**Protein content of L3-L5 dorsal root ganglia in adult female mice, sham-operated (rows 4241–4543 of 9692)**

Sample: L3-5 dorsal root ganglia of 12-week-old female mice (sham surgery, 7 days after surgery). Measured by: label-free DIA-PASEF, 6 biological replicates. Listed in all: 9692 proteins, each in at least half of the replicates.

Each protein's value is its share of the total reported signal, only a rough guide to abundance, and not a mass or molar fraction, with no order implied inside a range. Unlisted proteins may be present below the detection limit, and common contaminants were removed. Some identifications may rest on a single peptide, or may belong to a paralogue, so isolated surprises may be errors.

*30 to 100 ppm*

| Gene | Accession | Description |
| --- | --- | --- |
| Abca2 | P41234 | ATP-binding cassette sub-family A member 2 |
| Abca3 | Q8R420 | Phospholipid-transporting ATPase ABCA3 |
| Abhd11 | Q8K4F5 | sn-1-specific diacylglycerol lipase ABHD11 |
| Acsl5 | Q8JZR0 | Long-chain-fatty-acid--CoA ligase 5 |
| Acss1 | Q99NB1 | Acetyl-coenzyme A synthetase 2-like, mitochondrial |
| Actr5 | Q80US4 | Actin-related protein 5 |
| Acy1 | Q99JW2 | Aminoacylase-1 |
| Adck1 | Q9D0L4 | AarF domain-containing protein kinase 1 |
| Adss1 | P28650 | Adenylosuccinate synthetase isozyme 1 |
| Alg10b | Q3UGP8 | Dol-P-Glc:Glc(2)Man(9)GlcNAc(2)-PP-Dol alpha-1,2-glucosyltransferase |
| Amigo1 | Q80ZD8 | Amphoterin-induced protein 1 |
| Ankrd52 | Q8BTI7 | Serine/threonine-protein phosphatase 6 regulatory ankyrin repeat subunit C |
| Antxr2 | Q6DFX2 | Anthrax toxin receptor 2 |
| Aox1 | O54754 | Aldehyde oxidase 1 |
| Arhgap19 | Q8BRH3 | Rho GTPase-activating protein 19 |
| Arhgap25 | Q8BYW1 | Rho GTPase-activating protein 25 |
| Arhgap31 | A6X8Z5 | Rho GTPase-activating protein 31 |
| Arid1a | A2BH40 | AT-rich interactive domain-containing protein 1A |
| Ascc3 | E9PZJ8 | Activating signal cointegrator 1 complex subunit 3 |
| Atl2 | Q6PA06 | Atlastin-2 |
| Atp6ap2 | Q9CYN9 | Renin receptor |
| Aup1 | P70295 | Lipid droplet-regulating VLDL assembly factor AUP1 |
| B4gat1 | Q8BWP8 | Beta-1,4-glucuronyltransferase 1 |
| Babam1 | Q3UI43 | BRISC and BRCA1-A complex member 1 |
| Bag1 | Q60739 | BAG family molecular chaperone regulator 1 |
| Baiap2l1 | Q9DBJ3 | BAR/IMD domain-containing adapter protein 2-like 1 |
| Bche | Q03311 | Cholinesterase |
| Bcl2l1 | Q64373 | Bcl-2-like protein 1 |
| Bdh2 | Q8JZV9 | Dehydrogenase/reductase SDR family member 6 |
| Brsk1/Brsk2 | Q5RJI5 | Serine/threonine-protein kinase BRSK1 |
| Ca13 | Q9D6N1 | Carbonic anhydrase 13 |
| Calhm5 | Q8R100 | Calcium homeostasis modulator protein 5 |
| Camkk1 | Q8VBY2 | Calcium/calmodulin-dependent protein kinase kinase 1 |
| Caskin2 | Q8VHK1 | Caskin-2 |
| Ccdc88a | Q5SNZ0 | Girdin |
| Ccdc90b | Q8C3X2 | Coiled-coil domain-containing protein 90B, mitochondrial |
| Ccny | Q8BGU5 | Cyclin-Y |
| Ccp110 | Q7TSH4 | Centriolar coiled-coil protein of 110 kDa |
| Cd63 | P41731 | CD63 antigen |
| Cdc23 | Q8BGZ4 | Cell division cycle protein 23 homolog |
| Cisd2 | Q9CQB5 | CDGSH iron-sulfur domain-containing protein 2 |
| Cnn1 | Q08091 | Calponin-1 |
| Commd2 | Q8BXC6 | COMM domain-containing protein 2 |
| Coq3 | Q8BMS4 | Ubiquinone biosynthesis O-methyltransferase, mitochondrial |
| Cpsf1 | Q9EPU4 | Cleavage and polyadenylation specificity factor subunit 1 |
| Cpsf3 | Q9QXK7 | Cleavage and polyadenylation specificity factor subunit 3 |
| Csrp2 | P97314 | Cysteine and glycine-rich protein 2 |
| Ctcf | Q61164 | Transcriptional repressor CTCF |
| Ctnnd2 | O35927 | Catenin delta-2 |
| Cuedc2 | Q9CXX9 | CUE domain-containing protein 2 |
| Cyp2j6 | O54750 | Cytochrome P450 2J6 |
| Cyth1 | Q9QX11 | Cytohesin-1 |
| D8Ertd738e | Q8R1F0 | Leydig cell tumor 10 kDa protein homolog |
| Dapk1 | Q80YE7 | Death-associated protein kinase 1 |
| Ddhd1 | Q80YA3 | Phospholipase DDHD1 |
| Dhodh | O35435 | Dihydroorotate dehydrogenase (quinone), mitochondrial |
| Dido1 | Q8C9B9 | Death-inducer obliterator 1 |
| Dmac2l | Q9CRA7 | ATP synthase subunit s, mitochondrial |
| Dnah12 | Q3V0Q1 | Dynein axonemal heavy chain 12 |
| Dnajb12 | Q9QYI4 | DnaJ homolog subfamily B member 12 |
| Dnajc18 | Q9CZJ9 | DnaJ homolog subfamily C member 18 |
| Dpp9 | Q8BVG4 | Dipeptidyl peptidase 9 |
| Dpy19l1 | A6X919 | Protein C-mannosyl-transferase DPY19L1 |
| Efnb1 | P52795 | Ephrin-B1 |
| Ehhadh | Q9DBM2 | Peroxisomal bifunctional enzyme |
| Ehmt2 | Q9Z148 | Histone-lysine N-methyltransferase EHMT2 |
| Elac2 | Q80Y81 | Zinc phosphodiesterase ELAC protein 2 |
| Ell | O08856 | RNA polymerase II elongation factor ELL |
| Eloa | Q8CB77 | Elongin-A |
| Elovl1 | Q9JLJ5 | Very long chain fatty acid elongase 1 |
| Esam | Q925F2 | Endothelial cell-selective adhesion molecule |
| Evc | P57680 | EvC complex member EVC |
| Exosc6 | Q8BTW3 | Exosome complex component MTR3 |
| Exosc9 | Q9JHI7 | Exosome complex component RRP45 |
| Fa2h | Q5MPP0 | Fatty acid 2-hydroxylase |
| Fam20b | Q8VCS3 | Glycosaminoglycan xylosylkinase |
| Fbxo3 | Q9DC63 | F-box only protein 3 |
| Fen1 | P39749 | Flap endonuclease 1 |
| Fgl2 | P12804 | Fibroleukin |
| Fhip1b | Q3U2I3 | FHF complex subunit HOOK-interacting protein 1B |
| Fhl2 | O70433 | Four and a half LIM domains protein 2 |
| Get1 | Q8K0D7 | Guided entry of tail-anchored proteins factor 1 |
| Gfra1 | P97785 | GDNF family receptor alpha-1 |
| Gipc1 | Q9Z0G0 | PDZ domain-containing protein GIPC1 |
| Glrx2 | Q923X4 | Glutaredoxin-2, mitochondrial |
| Gpam | Q61586 | Glycerol-3-phosphate acyltransferase 1, mitochondrial |
| Gpc1 | Q9QZF2 | Glypican-1 |
| Gpkow | Q56A08 | G-patch domain and KOW motifs-containing protein |
| Gpr37l1 | Q99JG2 | G-protein coupled receptor 37-like 1 |
| Gpr89 | Q8BS95 | Golgi pH regulator |
| Grb14 | Q9JLM9 | Growth factor receptor-bound protein 14 |
| Grwd1 | Q810D6 | Glutamate-rich WD repeat-containing protein 1 |
| Gstt2 | Q61133 | Glutathione S-transferase theta-2 |
| Gusb | P12265 | Beta-glucuronidase |
| H2-Q10 | P01898 | H-2 class I histocompatibility antigen, Q10 alpha chain |
| Hnmt | Q91VF2 | Histamine N-methyltransferase |
| Hps3 | Q91VB4 | BLOC-2 complex member HPS3 |
| Hs1bp3 | Q3TC93 | HCLS1-binding protein 3 |
| Ids | Q08890 | Iduronate 2-sulfatase |
| Ift22 | Q9DAI2 | Intraflagellar transport protein 22 homolog |
| Ift88 | Q61371 | Intraflagellar transport protein 88 homolog |
| Igf1r | Q60751 | Insulin-like growth factor 1 receptor |
| Ikbkb | O88351 | Inhibitor of nuclear factor kappa-B kinase subunit beta |
| Il6st | Q00560 | Interleukin-6 receptor subunit beta |
| Ilkap | Q8R0F6 | Integrin-linked kinase-associated serine/threonine phosphatase 2C |
| Inpp5a | Q7TNC9 | Inositol polyphosphate-5-phosphatase A |
| Ints1 | Q6P4S8 | Integrator complex subunit 1 |
| Isca1 | Q9D924 | Iron-sulfur cluster assembly 1 homolog, mitochondrial |
| Itch | Q8C863 | E3 ubiquitin-protein ligase Itchy |
| Itpk1 | Q8BYN3 | Inositol-tetrakisphosphate 1-kinase |
| Ivns1abp | Q920Q8 | Influenza virus NS1A-binding protein homolog |
| Jtb | O88824 | Protein JTB |
| Kcnb1/Kcnb2 | Q03717 | Potassium voltage-gated channel subfamily B member 1 |
| Klkb1 | P26262 | Plasma kallikrein |
| Kpna6 | O35345 | Importin subunit alpha-7 |
| Lama1 | P19137 | Laminin subunit alpha-1 |
| Lamtor5 | Q9D1L9 | Ragulator complex protein LAMTOR5 |
| Lbh | Q9CX60 | Protein LBH |
| Ldb2 | O55203 | LIM domain-binding protein 2 |
| Ldb3 | Q9JKS4 | LIM domain-binding protein 3 |
| Lemd2 | Q6DVA0 | LEM domain-containing protein 2 |
| Limk1 | P53668 | LIM domain kinase 1 |
| Lrch1 | P62046 | Leucine-rich repeat and calponin homology domain-containing protein 1 |
| Lrrc8a | Q80WG5 | Volume-regulated anion channel subunit LRRC8A |
| Lrrc8c | Q8R502 | Volume-regulated anion channel subunit LRRC8C |
| Lsm7 | Q9CQQ8 | U6 snRNA-associated Sm-like protein LSm7 |
| Madd | Q80U28 | MAP kinase-activating death domain protein |
| Magi2 | Q9WVQ1 | Membrane-associated guanylate kinase, WW and PDZ domain-containing protein 2 |
| Maip1 | Q8BHE8 | m-AAA protease-interacting protein 1, mitochondrial |
| Marchf6 | Q6ZQ89 | E3 ubiquitin-protein ligase MARCHF6 |
| Mcm2 | P97310 | DNA replication licensing factor MCM2 |
| Mcub | Q810S1 | Calcium uniporter regulatory subunit MCUb, mitochondrial |
| Mest | Q07646 | Mesoderm-specific transcript protein |
| Mospd1 | Q8VEL0 | Motile sperm domain-containing protein 1 |
| Mpdz | Q8VBX6 | Multiple PDZ domain protein |
| Mrpl13 | Q9D1P0 | Large ribosomal subunit protein uL13m |
| Mrpl19 | Q9D338 | Large ribosomal subunit protein bL19m |
| Mrpl30 | Q9D7N6 | Large ribosomal subunit protein uL30m |
| Mrpl34 | Q99N91 | Large ribosomal subunit protein bL34m |
| Mrpl4 | Q9DCU6 | Large ribosomal subunit protein uL4m |
| Mrps12 | O35680 | Small ribosomal subunit protein uS12m |
| Mrps23 | Q8VE22 | Small ribosomal subunit protein mS23 |
| Mrps28 | Q9CY16 | Small ribosomal subunit protein bS1m |
| Msh2 | P43247 | DNA mismatch repair protein Msh2 |
| Msto1 | Q2YDW2 | Protein misato homolog 1 |
| Mtfr1l | Q9CWE0 | Mitochondrial fission regulator 1-like |
| Mtmr12 | Q80TA6 | Myotubularin-related protein 12 |
| Myh8 | P13542 | Myosin-8 |
| Myl2 | P51667 | Myosin regulatory light chain 2, ventricular/cardiac muscle isoform |
| Myo3b | Q1EG27 | Myosin-IIIb |
| Myo9a | Q8C170 | Unconventional myosin-IXa |
| Myof | Q69ZN7 | Myoferlin |
| Naalad2 | Q9CZR2 | N-acetylated-alpha-linked acidic dipeptidase 2 |
| Nasp | Q99MD9 | Nuclear autoantigenic sperm protein |
| Ndn | P25233 | Necdin |
| Ndufa3 | Q9CQ91 | NADH dehydrogenase [ubiquinone] 1 alpha subcomplex subunit 3 |
| Nectin2 | P32507 | Nectin-2 |
| Nelfb | Q8C4Y3 | Negative elongation factor B |
| Nenf | Q9CQ45 | Neudesin |
| Nexn | Q7TPW1 | Nexilin |
| Nfic | P70255 | Nuclear factor 1 C-type |
| Nptx1 | Q62443 | Neuronal pentraxin-1 |
| Ntrk2 | P15209 | BDNF/NT-3 growth factors receptor |
| Nubp2 | Q9R061 | Cytosolic Fe-S cluster assembly factor NUBP2 |
| Nudcd2 | Q9CQ48 | NudC domain-containing protein 2 |
| Nudt12 | Q9DCN1 | NAD-capped RNA hydrolase NUDT12 |
| Nudt16l1 | Q8VHN8 | Tudor-interacting repair regulator protein |
| Nudt9 | Q8BVU5 | ADP-ribose pyrophosphatase, mitochondrial |
| Numbl | O08919 | Numb-like protein |
| Nup50 | Q9JIH2 | Nuclear pore complex protein Nup50 |
| Nup62 | Q63850 | Nuclear pore glycoprotein p62 |
| Nxf1 | Q99JX7 | Nuclear RNA export factor 1 |
| Ovca2 | Q9D7E3 | Esterase OVCA2 |
| Oxsm | Q9D404 | 3-oxoacyl-[acyl-carrier-protein] synthase, mitochondrial |
| Pag1 | Q3U1F9 | Phosphoprotein associated with glycosphingolipid-enriched microdomains 1 |
| Paox | Q8C0L6 | Peroxisomal N(1)-acetyl-spermine/spermidine oxidase |
| Parn | Q8VDG3 | Poly(A)-specific ribonuclease PARN |
| Pbdc1 | Q9D0B6 | Protein PBDC1 |
| Pcyt1b | Q811Q9 | Choline-phosphate cytidylyltransferase B |
| Pdcl | Q9DBX2 | Phosducin-like protein |
| Pde12 | Q3TIU4 | 2',5'-phosphodiesterase 12 |
| Pdk1 | Q8BFP9 | [Pyruvate dehydrogenase (acetyl-transferring)] kinase isozyme 1, mitochondrial |
| Pes1 | Q9EQ61 | Pescadillo homolog |
| Pgbd5 | D3YZI9 | PiggyBac transposable element-derived protein 5 |
| Pigu | Q8K358 | GPI-anchor transamidase component PIGU |
| Plcg1 | Q62077 | 1-phosphatidylinositol 4,5-bisphosphate phosphodiesterase gamma-1 |
| Plekha7 | Q3UIL6 | Pleckstrin homology domain-containing family A member 7 |
| Plgrkt | Q9D3P8 | Plasminogen receptor (KT) |
| Pnkd | Q69ZP3 | Probable thioesterase PNKD |
| Pnkp | Q9JLV6 | Bifunctional polynucleotide phosphatase/kinase |
| Polr2b | Q8CFI7 | DNA-directed RNA polymerase II subunit RPB2 |
| Polr2c | P97760 | DNA-directed RNA polymerase II subunit RPB3 |
| Polr2e | Q80UW8 | DNA-directed RNA polymerases I, II, and III subunit RPABC1 |
| Polr3f | Q921X6 | DNA-directed RNA polymerase III subunit RPC6 |
| Pon3 | Q62087 | Serum paraoxonase/lactonase 3 |
| Ppm1f | Q8CGA0 | Protein phosphatase 1F |
| Ppp3cb | P48453 | Serine/threonine-protein phosphatase 2B catalytic subunit beta isoform |
| Ppp6r2 | Q8R3Q2 | Serine/threonine-protein phosphatase 6 regulatory subunit 2 |
| Prex1 | Q69ZK0 | Phosphatidylinositol 3,4,5-trisphosphate-dependent Rac exchanger 1 protein |
| Prorsd1 | Q9D820 | Prolyl-tRNA synthetase associated domain-containing protein 1 |
| Prss56 | F2YMG0 | Serine protease 56 |
| Ptges | Q9JM51 | Prostaglandin E synthase |
| Ptprd/Ptprf | Q64487 | Receptor-type tyrosine-protein phosphatase delta |
| Qrich1 | Q3UA37 | Transcriptional regulator QRICH1 |
| Rab12 | P35283 | Ras-related protein Rab-12 |
| Rab31 | Q921E2 | Ras-related protein Rab-31 |
| Rab34 | Q64008 | Ras-related protein Rab-34 |
| Rab5if | Q9CQT9 | GEL complex subunit OPTI |
| Rab9a | Q9R0M6 | Ras-related protein Rab-9A |
| Rai14 | Q9EP71 | Ankycorbin |
| Ralgapb | Q8BQZ4 | Ral GTPase-activating protein subunit beta |
| Ranbp6 | Q8BIV3 | Ran-binding protein 6 |
| Ranbp9 | P69566 | Ran-binding protein 9 |
| Rbbp6 | P97868 | E3 ubiquitin-protein ligase RBBP6 |
| Rgs6/Rgs7 | Q9Z2H2 | Regulator of G-protein signaling 6 |
| Rhot2 | Q8JZN7 | Mitochondrial Rho GTPase 2 |
| Ring1/Rnf2 | O35730 | E3 ubiquitin-protein ligase RING1 |
| Rnf13 | O54965 | E3 ubiquitin-protein ligase RNF13 |
| Rnf141 | Q99MB7 | RING finger protein 141 |
| Rnf181 | Q9CY62 | E3 ubiquitin-protein ligase RNF181 |
| Rph3a | P47708 | Rabphilin-3A |
| Rpp30 | O88796 | Ribonuclease P protein subunit p30 |
| Rras2 | P62071 | Ras-related protein R-Ras2 |
| Rrm2b | Q6PEE3 | Ribonucleoside-diphosphate reductase subunit M2 B |
| S1pr3 | Q9Z0U9 | Sphingosine 1-phosphate receptor 3 |
| Sag | P20443 | S-arrestin |
| Sash1 | P59808 | SAM and SH3 domain-containing protein 1 |
| Scamp2 | Q9ERN0 | Secretory carrier-associated membrane protein 2 |
| Scin | Q60604 | Scinderin |
| Scn1a | A2APX8 | Sodium channel protein type 1 subunit alpha |
| Sh3bp5l | Q99LH9 | SH3 domain-binding protein 5-like |
| Shmt1/Shmt2 | P50431 | Serine hydroxymethyltransferase, cytosolic |
| Slc25a30 | Q9CR58 | Kidney mitochondrial carrier protein 1 |
| Slc25a33/Slc25a36 | Q3TZX3 | Solute carrier family 25 member 33 |
| Slc44a3 | Q921V7 | Choline transporter-like protein 3 |
| Slc4a2 | P13808 | Anion exchange protein 2 |
| Slc9a8 | Q8R4D1 | Sodium/hydrogen exchanger 8 |
| Slirp | Q9D8T7 | SRA stem-loop-interacting RNA-binding protein, mitochondrial |
| Smad1/Smad2/Smad3/… | P70340 | Mothers against decapentaplegic homolog 1 |
| Smad4 | P97471 | Mothers against decapentaplegic homolog 4 |
| Smchd1 | Q6P5D8 | Structural maintenance of chromosomes flexible hinge domain-containing protein 1 |
| Smtn | Q921U8 | Smoothelin |
| Snap29 | Q9ERB0 | Synaptosomal-associated protein 29 |
| Snx16 | Q8C080 | Sorting nexin-16 |
| Sorcs1 | Q9JLC4 | VPS10 domain-containing receptor SorCS1 |
| Sparcl1 | P70663 | SPARC-like protein 1 |
| Sphk2 | Q9JIA7 | Sphingosine kinase 2 |
| Sphkap | Q6NSW3 | A-kinase anchor protein SPHKAP |
| Spin1 | Q61142 | Spindlin-1 |
| Sptlc1 | O35704 | Serine palmitoyltransferase 1 |
| Stam2 | O88811 | Signal transducing adapter molecule 2 |
| Stard13 | Q923Q2 | StAR-related lipid transfer protein 13 |
| Stk10 | O55098 | Serine/threonine-protein kinase 10 |
| Sult1a1 | P52840 | Sulfotransferase 1A1 |
| Synpo | Q8CC35 | Synaptopodin |
| Synrg | Q5SV85 | Synergin gamma |
| Syt2 | P46097 | Synaptotagmin-2 |
| Tap2 | P36371 | Antigen peptide transporter 2 |
| Tatdn1 | Q6P8M1 | Deoxyribonuclease TATDN1 |
| Tbc1d15 | Q9CXF4 | TBC1 domain family member 15 |
| Tbce | Q8CIV8 | Tubulin-specific chaperone E |
| Tbk1 | Q9WUN2 | Serine/threonine-protein kinase TBK1 |
| Tbl1xr1 | Q8BHJ5 | F-box-like/WD repeat-containing protein TBL1XR1 |
| Tcaf1 | Q8BNE1 | TRPM8 channel-associated factor 1 |
| Tcof1 | O08784 | Treacle protein |
| Tdrkh | Q80VL1 | Tudor and KH domain-containing protein |
| Tet1 | Q3URK3 | Methylcytosine dioxygenase TET1 |
| Thnsl2 | Q80W22 | Threonine synthase-like 2 |
| Thsd4 | Q3UTY6 | Thrombospondin type-1 domain-containing protein 4 |
| Thyn1 | Q91YJ3 | Thymocyte nuclear protein 1 |
| Timm10 | P62073 | Mitochondrial import inner membrane translocase subunit Tim10 |
| Timm17a | Q9Z0V8 | Mitochondrial import inner membrane translocase subunit Tim17-A |
| Tkfc | Q8VC30 | Triokinase/FMN cyclase |
| Tm9sf1 | Q9DBU0 | Transmembrane 9 superfamily member 1 |
| Tmem230 | Q8CIB6 | Transmembrane protein 230 |
| Tmem50b | Q9D1X9 | Transmembrane protein 50B |
| Tprg1l | Q9DBS2 | Tumor protein p63-regulated gene 1-like protein |
| Trappc1 | Q5NCF2 | Trafficking protein particle complex subunit 1 |
| Trappc3l | Q4KL14 | Trafficking protein particle complex subunit 3-like protein |
| Trappc9 | Q3U0M1 | Trafficking protein particle complex subunit 9 |
| Trim33 | Q99PP7 | E3 ubiquitin-protein ligase TRIM33 |
| Trim47 | Q8C0E3 | E3 ubiquitin-protein ligase TRIM47 |
| Trim65 | Q8BFW4 | E3 ubiquitin-protein ligase TRIM65 |
| Trpv1 | Q704Y3 | Transient receptor potential cation channel subfamily V member 1 |
| Twf2 | Q9Z0P5 | Twinfilin-2 |
| Txnl4a | P83877 | Thioredoxin-like protein 4A |
| Ubl7 | Q91W67 | Ubiquitin-like protein 7 |
| Ubr5 | Q80TP3 | E3 ubiquitin-protein ligase UBR5 |
| Usp24 | B1AY13 | Ubiquitin carboxyl-terminal hydrolase 24 |
| Vangl1 | Q80Z96 | Vang-like protein 1 |
| Vcam1 | P29533 | Vascular cell adhesion protein 1 |
| Vipas39 | Q8BGQ1 | Spermatogenesis-defective protein 39 homolog |
| Vldlr | P98156 | Very low-density lipoprotein receptor |
| Vps37a | Q8CHS8 | Vacuolar protein sorting-associated protein 37A |
| Vps9d1 | Q8C190 | VPS9 domain-containing protein 1 |
| Washc3 | Q9CR27 | WASH complex subunit 3 |
| Wdr48 | Q8BH57 | WD repeat-containing protein 48 |
| Wdr5 | P61965 | WD repeat-containing protein 5 |
| Xaf1 | Q5NBU8 | XIAP-associated factor 1 |
| Xdh | Q00519 | Xanthine dehydrogenase/oxidase |
| Zdhhc6 | Q9CPV7 | Palmitoyltransferase ZDHHC6 |
| Znf512 | Q69Z99 | Zinc finger protein 512 |
| Zng1 | Q8VEH6 | Zinc-regulated GTPase metalloprotein activator 1 |